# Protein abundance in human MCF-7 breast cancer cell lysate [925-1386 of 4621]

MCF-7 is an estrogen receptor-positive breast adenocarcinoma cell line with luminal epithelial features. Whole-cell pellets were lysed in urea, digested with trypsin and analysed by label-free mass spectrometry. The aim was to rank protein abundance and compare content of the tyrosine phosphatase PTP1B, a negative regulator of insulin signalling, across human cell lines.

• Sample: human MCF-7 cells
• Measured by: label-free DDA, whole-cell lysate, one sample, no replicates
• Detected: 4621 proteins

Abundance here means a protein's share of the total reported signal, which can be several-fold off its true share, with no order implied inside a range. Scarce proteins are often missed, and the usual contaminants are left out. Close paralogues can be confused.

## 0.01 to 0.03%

• ABCF1
• ACAA2
• ACAD9
• ACO1
• ACOT13
• ACOX1
• ADI1
• ADRM1
• ADSS2
• AHCYL1
• AHSA1
• AK1
• ALDH1B1
• AP1G1
• AP1M2
• API5
• ARF5
• ARHGAP1
• ARPC1A
• ARPC5L
• ARPP19
• ASNS
• ATP1B3
• ATP5PB
• ATXN2L
• BACC1
• BAG3
• BANF1
• BASP1
• BCAP31
• BRIX1
• BTF3L4
• BUD31
• CBX1
• CCDC47
• CD276
• CDK1
• CHAMP1
• CKB
• CLNS1A
• CLPP
• CNPY3
• COPS3
• COPS4
• CPSF2
• CPT1A
• CRK
• CRKL
• CSK
• CSRP1
• CSTF3
• CTBP1
• CTSA
• CTSB
• CYFIP1
• CYRIB
• DAP3
• DCUN1D1
• DDX18
• DKC1
• DNAJA1
• DNAJA2
• DNAJC8
• DNMT1
• DNPH1
• DYNC1I2
• DYNLRB1
• EDF1
• EEA1
• EHD1
• EIF1AX
• EIF3E
• EIF3H
• EIF3J
• EIF3K
• EIF4E
• EIF5B
• ELAC2
• EMD
• EPS15L1
• EXOSC3
• FAF2
• FAM83H
• FARSA
• FBL
• FKBP8
• FKBP9
• FXR1
• G3BP2
• GATA3
• GEMIN5
• GET3
• GFUS
• GGH
• GLA
• GLB1
• GLG1
• GLRX5
• GMFB
• GORASP2
• GOT1
• GPD1L
• GPD2
• GRSF1
• GSTO1
• GTPBP4
• H1-2
• H1-3
• HACD3
• HARS2
• HDHD3
• HMGCL
• HSBP1
• HSDL2
• HTATSF1
• IDH3G
• IPO7
• ISG15
• JUP
• KGD4
• KLC1
• KPNA2
• KPNA4
• LAMP2
• LAMTOR5
• LARP1
• LARS1
• LETM1
• LMNB2
• LPCAT1
• LRRC47
• LSM5
• LUC7L3
• LXN
• LYPLA1
• MACROH2A1
• MAPK3
• METAP1
• MGMT
• MKI67
• MRPL39
• MRPL4
• MRPL45
• MRPL46
• MRPS22
• MRPS7
• MRPS9
• MRRF
• MT-CO2
• MTREX
• MUC1
• MVD
• NAA15
• NAMPT
• NAP1L4
• NDUFA4
• NDUFB9
• NDUFS3
• NDUFV1
• NDUFV2
• NENF
• NFU1
• NHP2
• NIF3L1
• NLN
• NOP58
• NPEPL1
• NPLOC4
• NPM3
• NT5DC1
• NUCB2
• NUDC
• NUDCD1
• NUP62
• OXCT1
• PAF1
• PAFAH1B1
• PAFAH1B2
• PAIP1
• PAPSS1
• PARP1
• PBDC1
• PDLIM7
• PGLS
• PGM2
• PGP
• PKP3
• PLIN3
• PLOD2
• PNN
• PNPT1
• POLE3
• POLR2A
• POLR2E
• PPIG
• PPIH
• PPL
• PPP1R12A
• PPP1R14B
• PPP1R7
• PPP2R2A
• PPP4R2
• PPP4R3A
• PPP5C
• PRKAR2A
• PRMT6
• PRPF3
• PRPF31
• PRPF6
• PRPSAP2
• PSMD8
• PSMD9
• PSME3
• PTCD3
• PTGR1
• PTRH2
• QARS1
• RAB13
• RAB18
• RAB21
• RAD21
• RAD23A
• RANGAP1
• RBM25
• RBM4
• RHOC
• RIDA
• RNASET2
• RNPS1
• RO60
• RPA3
• RPL35A
• RPL38
• RPS6KB1
• RRM1
• RRM2
• S100A10
• SAFB2
• SARS2
• SART1
• SART3
• SDHB
• SEC23A
• SEC31A
• SEPTIN11
• SF3A2
• SFXN1
• SH3BGRL
• SH3GLB2
• SHTN1
• SLC1A5
• SLC25A1
• SLC25A10
• SLC25A11
• SMARCA5
• SMARCC1
• SMC3
• SNRNP40
• SNU13
• SNW1
• SOD1
• SON
• SORD
• SPR
• SPTBN1
• SRP54
• SRP72
• SRSF5
• STK26
• STOML2
• STRBP
• STUB1
• SUCLA2
• TATDN1
• TAX1BP3
• TBCB
• TCEA1
• THUMPD1
• TLN1
• TM9SF2
• TMED2
• TMED7
• TMX1
• TNPO1
• TOMM40
• TPD52L1
• TPM1
• TRIM33
• TRMT10C
• TRMT112
• TTLL12
• TWF1
• TXN2
• TXNL1
• TXNRD1
• UBAP2L
• UBE2D3
• UBE2M
• UBE4A
• UBFD1
• UFM1
• USP10
• VASP
• VAT1
• VCL
• VPS26A
• VPS45
• WDR77
• WDR82
• YLPM1
• ZFR
• ZNF185
• ZNF207
• ZNF638

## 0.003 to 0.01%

• ABHD10
• ACBD3
• ACOT1
• ACSS3
• ADNP
• AK3
• ANXA3
• AP2A2
• ARL8B
• ATOX1
• ATP5PF
• ATP6V1C1
• BCKDHA
• CAD
• CD2BP2
• CERS2
• CHLSN
• CKAP4
• COPS2
• COPS8
• CPT2
• CSTF1
• CTNNB1
• CTPS1
• CYB5B
• CYC1
• DBR1
• DDX27
• DHRS4
• DIABLO
• DLG1
• DNAJC7
• DPM1
• EEF1E1
• EIF2A
• EMC1
• ENSA
• ESYT2
• EXOSC2
• EXOSC9
• FBXO22
• FKBP5
• GAR1
• GBE1
• GLS
• GSS
• GSTK1
• GYG1
• H3C1
• HMGN1
• IMMT
• IPO4
• ITGB4
• KTN1
• L2HGDH
• LANCL1
• LRPAP1
• LRRFIP1
• LSM3
• LSM4
• MAT2B
• MBNL1
• MLEC
• MMAB
• MRPL15
• MRPL41
• MRPL49
• MRPS23
• MRPS25
• MRPS27
• MRTO4
• MSH6
• MTA1
• MTCH2
• MYH14
• MYO1C
• MYOF
• NAA50
• NAT10
• NDUFA5
• NDUFA9
• NOMO3
• NOP56
• NRBP1
• NSDHL
• NSFL1C
• NUCKS1
• NXF1
• OTUD6B
• P4HA1
• PAWR
• PCYOX1
• PDS5B
• PFAS
• PFDN6
• PIP4K2C
• PLS1
• PMM2
• POLR2C
• POLR2H
• POP1
• PPID
• PPIL1
• PPME1
• PPP3CA
• PPP3R1
• PPP6C
• PRDX4
• PRRC1
• PYCR2
• RAB3D
• RABIF
• RAD50
• RALA
• RBM22
• RNMT
• RPE
• RPL37A
• RRS1
• SAP18
• SAR1A
• SCFD1
• SCRIB
• SEC16A
• SEC23B
• SERPINB6
• SH3GL1
• SIN3A
• SMARCA4
• SMARCB1
• STX12
• SUMF2
• SUPT5H
• SYAP1
• TCERG1
• TECR
• THOC3
• TIAL1
• TIMM8A
• TSNAX
• UCHL5
• UNC45A
• VTA1
• WBP11
• XPNPEP1
• YARS2
• YBX3
• ZC3H14